## Protein content of cultured skin fibroblasts from people with ARSACS (1 to 411 of 4524)

Autosomal recessive spastic ataxia of Charlevoix-Saguenay (ARSACS) is a neurodegenerative disease caused by loss-of-function mutations in SACS, which encodes the very large protein sacsin. Sacsin is thought to act in protein quality control, mitochondrial dynamics and the organisation of intermediate filaments. Skin fibroblasts from patients were grown in culture and left untreated, as the baseline for testing resveratrol delivered in nanostructured lipid carriers, an antioxidant approach.

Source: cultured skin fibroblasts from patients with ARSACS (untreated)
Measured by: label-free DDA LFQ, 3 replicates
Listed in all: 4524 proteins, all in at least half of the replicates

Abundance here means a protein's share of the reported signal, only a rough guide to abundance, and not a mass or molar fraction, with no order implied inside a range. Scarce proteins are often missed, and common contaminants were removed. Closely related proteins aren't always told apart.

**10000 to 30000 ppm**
ACTG1 Actin, cytoplasmic 2
TUBB Tubulin beta chain
VIM Vimentin

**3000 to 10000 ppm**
ACTN4 Alpha-actinin-4
ALDOA Fructose-bisphosphate aldolase A
ANPEP Aminopeptidase N
ANXA1 Annexin A1
ANXA2 Annexin A2
ANXA5 Annexin A5
ATP5PD ATP synthase peripheral stalk subunit d, mitochondrial
CALR Calreticulin
CALU Calumenin
CAV1 Caveolin-1
EEF1A1/EEF1A1P5 Elongation factor 1-alpha 1
ENO1 Alpha-enolase
FLNA Filamin-A
GAPDH Glyceraldehyde-3-phosphate dehydrogenase
H2AC18/H2AC20/H2AC11/… Histone H2A type 2-A
H2BC13/H2BC9/H2BC15/… Histone H2B type 1-L
H4C1 Histone H4
HSP90AB1 Heat shock protein HSP 90-beta
HSPA5 Endoplasmic reticulum chaperone BiP
HSPA8 Heat shock cognate 71 kDa protein
LDHA L-lactate dehydrogenase A chain
LGALS1 Galectin-1
MSN Moesin
MYH9 Myosin-9
MYL6 Myosin light polypeptide 6
PFN1 Profilin-1
PGAM1 Phosphoglycerate mutase 1
PKM Pyruvate kinase PKM
PPIA Peptidyl-prolyl cis-trans isomerase A
PRDX1 Peroxiredoxin-1
S100A11 Protein S100-A11
S100A4 Protein S100-A4
TAGLN Transgelin
TAGLN2 Transgelin-2
TPI1 Triosephosphate isomerase
TPM4 Tropomyosin alpha-4 chain
TUBA1B Tubulin alpha-1B chain
TUBB3 Tubulin beta-3 chain
TUBB4B Tubulin beta-4B chain
TXN Thioredoxin
YWHAE 14-3-3 protein epsilon
YWHAZ 14-3-3 protein zeta/delta

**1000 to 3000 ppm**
ACTN1 Alpha-actinin-1
AHNAK Neuroblast differentiation-associated protein AHNAK
AKR1A1 Aldo-keto reductase family 1 member A1
AKR1B1 Aldo-keto reductase family 1 member B1
ANKRD18B/ANKRD18A Ankyrin repeat domain-containing protein 18B
ANXA6 Annexin A6
ARF1/ARF3 ADP-ribosylation factor 1
ARHGDIA Rho GDP-dissociation inhibitor 1
ATP5F1A ATP synthase F(1) complex subunit alpha, mitochondrial
ATP5F1B ATP synthase F(1) complex subunit beta, mitochondrial
CALD1 Caldesmon
CALM3/CALM2/CALM1 Calmodulin-3
CANX Calnexin
CAP1 Adenylyl cyclase-associated protein 1
CAPG Macrophage-capping protein
CAPN2 Calpain-2 catalytic subunit
CAVIN1 Caveolae-associated protein 1
CD44 CD44 antigen
CD63 CD63 antigen
CFL1 Cofilin-1
CKAP4 Cytoskeleton-associated protein 4
CLIC1 Chloride intracellular channel protein 1
CLIC4 Chloride intracellular channel protein 4
CLTC Clathrin heavy chain 1
CORO1C Coronin-1C
CSTB Cystatin-B
CTSB Cathepsin B
CTSD Cathepsin D
CTSZ Cathepsin Z
CYB5R3 NADH-cytochrome b5 reductase 3
DBI Acyl-CoA-binding protein
EEF1B2 Elongation factor 1-beta
EEF1D Elongation factor 1-delta
EEF1G Elongation factor 1-gamma
EEF2 Elongation factor 2
EIF4A1 Eukaryotic initiation factor 4A-I
EIF5A/EIF5AL1 Eukaryotic translation initiation factor 5A-1
FKBP1A Peptidyl-prolyl cis-trans isomerase FKBP1A
FKBP3 Peptidyl-prolyl cis-trans isomerase FKBP3
FLNB Filamin-B
FLNC Filamin-C
FN1 Fibronectin
FSCN1 Fascin
GANAB Neutral alpha-glucosidase AB
GDI2 Rab GDP dissociation inhibitor beta
GSN Gelsolin
GSTP1 Glutathione S-transferase P
H3C1 Histone H3.1
HNRNPA1/HNRNPA1L2/HNRNPA1L3 Heterogeneous nuclear ribonucleoprotein A1
HNRNPA2B1 Heterogeneous nuclear ribonucleoproteins A2/B1
HNRNPK Heterogeneous nuclear ribonucleoprotein K
HSP90AA1 Heat shock protein HSP 90-alpha
HSP90B1 Endoplasmin
HSPB1 Heat shock protein beta-1
HSPD1 60 kDa heat shock protein, mitochondrial
ITGB1 Integrin beta-1
LASP1 LIM and SH3 domain protein 1
LDHB L-lactate dehydrogenase B chain
LMNA Prelamin-A/C
MACF1 Microtubule actin crosslinking factor 1
MDH2 Malate dehydrogenase, mitochondrial
MIF Macrophage migration inhibitory factor
MYL12B/MYL12A Myosin regulatory light chain 12B
NME2/NME2P1 Nucleoside diphosphate kinase B
NPM1 Nucleophosmin
NT5E 5'-nucleotidase
P4HB Protein disulfide-isomerase
PCBP1 Poly(rC)-binding protein 1
PDIA3 Protein disulfide-isomerase A3
PDIA6 Protein disulfide-isomerase A6
PEBP1 Phosphatidylethanolamine-binding protein 1
PGK1 Phosphoglycerate kinase 1
PIK3R4 Phosphoinositide 3-kinase regulatory subunit 4
PLEC Plectin
PLIN3 Perilipin-3
PLS3 Plastin-3
PPIB Peptidyl-prolyl cis-trans isomerase B
PPP6R1 Serine/threonine-protein phosphatase 6 regulatory subunit 1
PRDX6 Peroxiredoxin-6
PRKCSH Glucosidase 2 subunit beta
RAB1A Ras-related protein Rab-1A
RAB5A Ras-related protein Rab-5A
RAB6A Ras-related protein Rab-6A
RACK1 Small ribosomal subunit protein RACK1
RAN GTP-binding nuclear protein Ran
RCN1 Reticulocalbin-1
RCN3 Reticulocalbin-3
RELA Transcription factor p65
RNH1 Ribonuclease inhibitor
RPL10 Ribosomal protein L10
RPL12 Large ribosomal subunit protein uL11
RPL13 Large ribosomal subunit protein eL13
RPL14 Large ribosomal subunit protein eL14
RPL27A Large ribosomal subunit protein uL15
RPL4 Large ribosomal subunit protein uL4
RPL6 Large ribosomal subunit protein eL6
RPL8 Large ribosomal subunit protein uL2
RPLP2 Large ribosomal subunit protein P2
RPS13 Small ribosomal subunit protein uS15
RPS14 Small ribosomal subunit protein uS11
RPS15A Small ribosomal subunit protein uS8
RPS18 Small ribosomal subunit protein uS13
RPS19 Small ribosomal subunit protein eS19
RPS2 Small ribosomal subunit protein uS5
RPS27 Small ribosomal subunit protein eS27
RPS27A/UBC Ubiquitin-ribosomal protein eS31 fusion protein
RPS28 Small ribosomal subunit protein eS28
RPS3 Small ribosomal subunit protein uS3
RPS3A Small ribosomal subunit protein eS1
RPS7 Small ribosomal subunit protein eS7
RPS8 Small ribosomal subunit protein eS8
RPS9 Small ribosomal subunit protein uS4
RPSA Small ribosomal subunit protein uS2
RTN4 Reticulon-4
S100A10 Protein S100-A10
S100A6 Protein S100-A6
SERPINH1 Serpin H1
SH3BGRL3 SH3 domain-binding glutamic acid-rich-like protein 3
SLC25A6 ADP/ATP translocase 3
SOD1 Superoxide dismutase [Cu-Zn]
SOD2 Superoxide dismutase [Mn], mitochondrial
TCIRG1 V-type proton ATPase 116 kDa subunit a 3
TGM2 Protein-glutamine gamma-glutamyltransferase 2
THBS1 Thrombospondin-1
THY1 Thy-1 membrane glycoprotein
TKT Transketolase
TLN1 Talin-1
TMSB10 Thymosin beta-10
TMSB4X Thymosin beta-4
TPM1 Tropomyosin 1
TPM2 Tropomyosin beta chain
TPM3 Tropomyosin alpha-3 chain
TPT1 Translationally-controlled tumor protein
TUBA1A/TUBA3D/TUBA3C/… Tubulin alpha-1A chain
TUBB2A Tubulin beta-2A chain
TUBB6 Tubulin beta-6 chain
TUBB8 Tubulin beta-8 chain
TXNDC5 Thioredoxin domain-containing protein 5
UBE2N/UBE2NL Ubiquitin-conjugating enzyme E2 N
UCHL1 Ubiquitin carboxyl-terminal hydrolase isozyme L1
VCL Vinculin
VCP Transitional endoplasmic reticulum ATPase
WDR1 WD repeat-containing protein 1
YBX1 Y-box-binding protein 1
YWHAQ 14-3-3 protein theta

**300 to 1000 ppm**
ACLY ATP-citrate synthase
ACTA2/ACTG2 Actin, aortic smooth muscle
ACTR1A Alpha-centractin
ACTR2 Actin-related protein 2
ACTR3 Actin-related protein 3
ADH5 Alcohol dehydrogenase class-3
ADIRF Adipogenesis regulatory factor
AHI1 Jouberin
AKR1C1 Aldo-keto reductase family 1 member C1
AP2B1 AP-2 complex subunit beta
APEX1 DNA repair nuclease/redox regulator APEX1
ARF4 ADP-ribosylation factor 4
ARPC1A Actin related protein 2/3 complex subunit 1A
ARPC1B Actin-related protein 2/3 complex subunit 1B
ARPC2 Actin-related protein 2/3 complex subunit 2
ARPC4 Actin-related protein 2/3 complex subunit 4
ARPC5 Actin-related protein 2/3 complex subunit 5
ASXL2 Putative Polycomb group protein ASXL2
ATL3 Atlastin-3
B2M Beta-2-microglobulin
BANF1 Barrier-to-autointegration factor
BASP1 Brain acid soluble protein 1
BSG Basigin
CAPN1 Calpain-1 catalytic subunit
CAPNS1 Calpain small subunit 1
CAPZA1 F-actin-capping protein subunit alpha-1
CAPZA2 F-actin-capping protein subunit alpha-2
CAPZB F-actin-capping protein subunit beta
CAVIN3 Caveolae-associated protein 3
CBR1 Carbonyl reductase [NADPH] 1
CCT2 T-complex protein 1 subunit beta
CCT3 T-complex protein 1 subunit gamma
CCT4 T-complex protein 1 subunit delta
CCT6A T-complex protein 1 subunit zeta
CCT7 T-complex protein 1 subunit eta
CCT8 T-complex protein 1 subunit theta
CD59 CD59 glycoprotein
CD99 CD99 antigen
CDC42 Cell division control protein 42 homolog
CLTA Clathrin light chain A
CMPK1 UMP-CMP kinase
CNN2 Calponin-2
CNN3 Calponin-3
COL1A1 Collagen alpha-1(I) chain
COL1A2 Collagen alpha-2(I) chain
COL6A1 Collagen alpha-1(VI) chain
COMT Catechol O-methyltransferase
COPB1 Coatomer subunit beta
COTL1 Coactosin-like protein
CRYAB Alpha-crystallin B chain
CSRP1 Cysteine and glycine-rich protein 1
CTSL Procathepsin L
CTTN Src substrate cortactin
CUTA Protein CutA
DBN1 Drebrin
DDOST Dolichyl-diphosphooligosaccharide--protein glycosyltransferase 48 kDa subunit
DDX39B Spliceosome RNA helicase DDX39B
DPYSL2 Dihydropyrimidinase-related protein 2
DSTN Destrin
DYNC1H1 Cytoplasmic dynein 1 heavy chain 1
DYNLL1 Dynein light chain 1, cytoplasmic
EHD2 EH domain-containing protein 2
EIF1 Eukaryotic translation initiation factor 1
EIF4H Eukaryotic translation initiation factor 4H
FKBP10 Peptidyl-prolyl cis-trans isomerase FKBP10
FKBP9 Peptidyl-prolyl cis-trans isomerase FKBP9
G3BP1 Ras GTPase-activating protein-binding protein 1
G6PD Glucose-6-phosphate 1-dehydrogenase
GARS1 Glycine--tRNA ligase
GBE1 1,4-alpha-glucan-branching enzyme
GLS Glutaminase kidney isoform, mitochondrial
GPI Glucose-6-phosphate isomerase
GSTO1 Glutathione S-transferase omega-1
H1-2 Histone H1.2
H2BC3/H2BC21/H2BC17/… Histone H2B type 1-B
H3-7 Histone H3-7
HINT1 Adenosine 5'-monophosphoramidase HINT1
HLA-A HLA class I histocompatibility antigen, A alpha chain
HM13 Signal peptide peptidase
HMGB1/HMGB1P1 High mobility group protein B1
HMOX1 Heme oxygenase 1
HNRNPA3 Heterogeneous nuclear ribonucleoprotein A3
HNRNPC Heterogeneous nuclear ribonucleoproteins C1/C2
HNRNPD Heterogeneous nuclear ribonucleoprotein D0
HNRNPH1 Heterogeneous nuclear ribonucleoprotein H
HNRNPL Heterogeneous nuclear ribonucleoprotein L
HNRNPR Heterogeneous nuclear ribonucleoprotein R
HNRNPU Heterogeneous nuclear ribonucleoprotein U
HSDL2 Hydroxysteroid dehydrogenase-like protein 2
HSPA1A/HSPA1B Heat shock 70 kDa protein 1A
HSPA9 Stress-70 protein, mitochondrial
HSPB6 Heat shock protein beta-6
HSPB7 Heat shock protein beta-7
ILF2 Interleukin enhancer-binding factor 2
IQGAP1 Ras GTPase-activating-like protein IQGAP1
ISG15 Ubiquitin-like protein ISG15
KHDRBS1 KH domain-containing, RNA-binding, signal transduction-associated protein 1
LAMP1 Lysosome-associated membrane glycoprotein 1
LGALS3 Galectin-3
LMAN1 Protein ERGIC-53
LRRC59 Leucine-rich repeat-containing protein 59
MAP4 Microtubule-associated protein
MARCKS Myristoylated alanine-rich C-kinase substrate
MDH1 Malate dehydrogenase, cytoplasmic
MOB4 MOB-like protein phocein
MTPN Myotrophin
MVP Major vault protein
MYDGF Myeloid-derived growth factor
MYH14 Myosin-14
MYL9 Myosin regulatory light polypeptide 9
MYOF Myoferlin
NACA Nascent polypeptide-associated complex subunit alpha, muscle-specific form
NAP1L1 Nucleosome assembly protein 1-like 1
NAP1L4 Nucleosome assembly protein 1-like 4
NCL Nucleolin
NIBAN2 Protein Niban 2
NQO1 NAD(P)H dehydrogenase [quinone] 1
NUTF2 Nuclear transport factor 2
P4HA2 Prolyl 4-hydroxylase subunit alpha-2
PABPC1 Polyadenylate-binding protein 1
PAFAH1B2 Platelet-activating factor acetylhydrolase IB subunit alpha2
PARK7 Parkinson disease protein 7
PCBP2 Poly(rC)-binding protein 2
PDIA4 Protein disulfide-isomerase A4
PEA15 Astrocytic phosphoprotein PEA-15
PGD 6-phosphogluconate dehydrogenase, decarboxylating
PGRMC1 Membrane-associated progesterone receptor component 1
PPP1R12A Protein phosphatase 1 regulatory subunit 12A
PPP2R1A Serine/threonine-protein phosphatase 2A 65 kDa regulatory subunit A alpha isoform
PRDX2 Peroxiredoxin-2
PRDX3 Thioredoxin-dependent peroxide reductase, mitochondrial
PRDX4 Peroxiredoxin-4
PRDX5 Peroxiredoxin-5, mitochondrial
PSMA5 Proteasome subunit alpha type-5
PSMA7 Proteasome subunit alpha type-7
PTBP1 Polypyrimidine tract-binding protein 1
PTGES3 Prostaglandin E synthase 3
RAB5C Ras-related protein Rab-5C
RAB7A Ras-related protein Rab-7a
RAP1B/RAP1BL Ras-related protein Rap-1b
RBM3 RNA-binding protein 3
RHOA Transforming protein RhoA
RPL10A Large ribosomal subunit protein uL1
RPL11 Large ribosomal subunit protein uL5
RPL15 Large ribosomal subunit protein eL15
RPL17 Large ribosomal subunit protein uL22
RPL18 Large ribosomal subunit protein eL18
RPL18A Large ribosomal subunit protein eL20
RPL19 Large ribosomal subunit protein eL19
RPL21 Large ribosomal subunit protein eL21
RPL22 Large ribosomal subunit protein eL22
RPL23 Large ribosomal subunit protein uL14
RPL23A Large ribosomal subunit protein uL23
RPL24 Large ribosomal subunit protein eL24
RPL26/RPL26L1 Large ribosomal subunit protein uL24
RPL27 Large ribosomal subunit protein eL27
RPL3 Large ribosomal subunit protein uL3
RPL31 Large ribosomal subunit protein eL31
RPL32 Large ribosomal subunit protein eL32
RPL36 Large ribosomal subunit protein eL36
RPL5 Large ribosomal subunit protein uL18
RPL7 Large ribosomal subunit protein uL30
RPL7A Large ribosomal subunit protein eL8
RPL9 Large ribosomal subunit protein uL6
RPLP0/RPLP0P6 Large ribosomal subunit protein uL10
RPN1 Dolichyl-diphosphooligosaccharide--protein glycosyltransferase subunit 1
RPN2 Dolichyl-diphosphooligosaccharide--protein glycosyltransferase subunit 2
RPS11 Small ribosomal subunit protein uS17
RPS16 Small ribosomal subunit protein uS9
RPS17 Small ribosomal subunit protein eS17
RPS20 Small ribosomal subunit protein uS10
RPS21 Small ribosomal subunit protein eS21
RPS23 Small ribosomal subunit protein uS12
RPS24 Small ribosomal subunit protein eS24
RPS25 Small ribosomal subunit protein eS25
RPS26/RPS26P11 Small ribosomal subunit protein eS26
RPS27L Ribosomal protein eS27-like
RPS4X Small ribosomal subunit protein eS4, X isoform
RPS5 Small ribosomal subunit protein uS7
RPS6 Small ribosomal subunit protein eS6
RRBP1 Ribosome-binding protein 1
S100A13 Protein S100-A13
SCARB2 Lysosome membrane protein 2
SEC31A Protein transport protein Sec31A
SEPTIN11 Septin-11
SEPTIN2 Septin-2
SEPTIN7 Septin-7
SERBP1 SERPINE1 mRNA-binding protein 1
SERPINB2 Plasminogen activator inhibitor 2
SET Protein SET
SFPQ Splicing factor, proline- and glutamine-rich
SIPA1 Signal-induced proliferation-associated protein 1
SLC25A3 Solute carrier family 25 member 3
SND1 Staphylococcal nuclease domain-containing protein 1
SNU13 NHP2-like protein 1
SRSF3 Serine/arginine-rich splicing factor 3
SSR4 Translocon-associated protein subunit delta
STAT1 Signal transducer and activator of transcription 1-alpha/beta
STMN1 Stathmin
SUB1 Activated RNA polymerase II transcriptional coactivator p15
SUCLG1 Succinate--CoA ligase [ADP/GDP-forming] subunit alpha, mitochondrial
SURF4 Surfeit locus protein 4
SYNCRIP Heterogeneous nuclear ribonucleoprotein Q
TAB1 TGF-beta-activated kinase 1 and MAP3K7-binding protein 1
TAF15 TATA-binding protein-associated factor 2N
TALDO1 Transaldolase
TPP1 Tripeptidyl-peptidase 1
TUFM Elongation factor Tu, mitochondrial
TXNRD1 Thioredoxin reductase 1, cytoplasmic
UBA1 Ubiquitin-like modifier-activating enzyme 1
UBE2L3/UBE2L5 Ubiquitin-conjugating enzyme E2 L3
UGDH UDP-glucose 6-dehydrogenase
UGP2 UTP--glucose-1-phosphate uridylyltransferase
VAPA Vesicle-associated membrane protein-associated protein A
VAT1 Synaptic vesicle membrane protein VAT-1 homolog
VDAC1 Non-selective voltage-gated ion channel VDAC1
VDAC2 Non-selective voltage-gated ion channel VDAC2
VPS35 Vacuolar protein sorting-associated protein 35
YWHAB 14-3-3 protein beta/alpha
YWHAG 14-3-3 protein gamma
ZYX Zyxin

Vimentin, the intermediate filament of mesenchymal cells, ranks first, followed by actin, tubulins and annexins, as expected for cultured fibroblasts. Caveolin-1, transgelin, galectin-1 and S100A4 are typical of fibroblasts and myofibroblasts, and the antioxidant proteins thioredoxin and peroxiredoxin-1 are among the most abundant. Values are each protein's share of the total protein signal, not absolute amounts.